**Pentatricopeptide repeat-containing protein At3g15590, mitochondrial (At3g15590), Arabidopsis thaliana**

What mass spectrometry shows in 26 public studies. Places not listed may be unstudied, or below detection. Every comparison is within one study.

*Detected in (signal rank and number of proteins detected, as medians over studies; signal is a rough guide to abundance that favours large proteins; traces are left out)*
embryo [no. 910 of 1900 (1 study)]
mature pollen [no. 1600 of 3700 (1 study)]
leaf [no. 1600 of 3700 (2 studies, 800 to 2500)]
seed [no. 2500 of 7800 (1 study)]
shoot [no. 2100 of 5300 (2 studies, 1300 to 3000)]
whole plant [no. 2800 of 7700 (2 studies, 2600 to 2900)]
cultured cells [no. 2500 of 5100 (2 studies, 2100 to 2800)]
seedling [no. 3000 of 4900 (5 studies, 2000 to 4600)]
cell suspension culture [no. 3000 of 4800 (1 study)]
root [no. 3600 of 6600 (3 studies, 3200 to 3900)]

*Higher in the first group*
leaves of mature rosette of Arabidopsis thaliana; ciaf1-1 mutant vs wild type Col-0: 1.3× (n=2)
seeds of Arabidopsis thaliana accession Col-0; imbibed (48 h) vs after-ripened seeds, monosomal fraction: 2.6× (n=3)
seeds of Arabidopsis thaliana accession Col-0; imbibed (48 h) vs freshly harvested seeds, polysomal fraction: 4.3× (n=3)
8-day-old dark-grown seedlings of Arabidopsis thaliana; lon1-1 mutant vs wild type Col-0: 1.8× (n=3)
Arabidopsis thaliana plants; nitrogen starvation vs control with nitrogen, in atg5 knockout: 2.8× (n=4)

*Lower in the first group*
seeds of Arabidopsis thaliana accession Cvi-0 vs seeds of Arabidopsis thaliana accession Col-0; Cvi-0 vs Col-0, imbibed seeds, monosomal fraction: 6.9× (n=3)
seeds of Arabidopsis thaliana accession Cvi-0 vs seeds of Arabidopsis thaliana accession Col-0; Cvi-0 vs Col-0, imbibed seeds, polysomal fraction: 4.9× (n=3)
Arabidopsis thaliana Col-0 plants; nitrogen starvation vs control with nitrogen: 1.5× (n=4)
Arabidopsis thaliana plants; nitrogen starvation vs control with nitrogen, in atg8 nine-gene mutant: 1.6× (n=4)

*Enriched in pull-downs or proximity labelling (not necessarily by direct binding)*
anti-HA pull-downs from mitochondria purified from Arabidopsis thaliana; mtIF3-HA pull-down vs wild-type control pull-down: 8.8× (n=2)
mRACE affinity purifications from Arabidopsis thaliana root cultures; mRACE pull-down of MTF-labelled mitochondria vs wild-type negative control, root cultures: 2.2× (n=3)
anti-HA immunoprecipitates from Arabidopsis thaliana seedlings; 3HA-FBW2 pull-down in ago1-27 mutant vs Col-0 control: quantified only in FBW2 in ago1-27 (n=4)
anti-GFP pull-downs from Arabidopsis thaliana seedlings; GFP-AGO1 pull-down vs Col-0 (no GFP) control pull-down, both after 1 h at 37°C: quantified only in GFP-AGO1 bait (n=4)
anti-GFP pull-downs from 5-day-old Arabidopsis thaliana seedlings; TML-AP-2μ-linker-GFP pull-down vs Col-0 control pull-down: quantified only in TML-AP2u-linker-GFP bait (n=3)